**(thale cress) hypothetical protein (At4g27530), Arabidopsis thaliana**

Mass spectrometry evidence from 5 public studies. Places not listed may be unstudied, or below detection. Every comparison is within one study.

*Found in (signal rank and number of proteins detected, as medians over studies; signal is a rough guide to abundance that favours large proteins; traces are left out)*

  dry seed — rank 630 of 2800 (1 study)
  seedling — rank 2800 of 5900 (2 studies, 1100 to 4500)
  whole plant — rank 6000 of 10000 (1 study)

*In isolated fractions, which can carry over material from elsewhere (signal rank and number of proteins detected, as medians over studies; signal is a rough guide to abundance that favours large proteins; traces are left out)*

  seed, monosomes — rank 290 of 5900 (1 study)

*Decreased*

  dry seeds of Arabidopsis thaliana | YFP-AFP2 overexpression vs dwa1 dwa2 double mutant, both in dwa1 dwa2 background | 2-fold (n=3)
  whole seedlings of Arabidopsis thaliana Col-0 grown 3 days in the dark | 24 h white light vs 0 h (etiolated) | 2.3-fold (n=3)
  whole seedlings of Arabidopsis thaliana Col-0 grown 3 days in the dark | 48 h white light vs 0 h (etiolated) | 3.2-fold (n=3)
  whole seedlings of Arabidopsis thaliana Col-0 grown 3 days in the dark | 72 h white light vs 0 h (etiolated) | 5.1-fold (n=3)
  whole seedlings of Arabidopsis thaliana Col-0 grown 3 days in the dark | 96 h white light vs 0 h (etiolated) | 5.7-fold (n=3)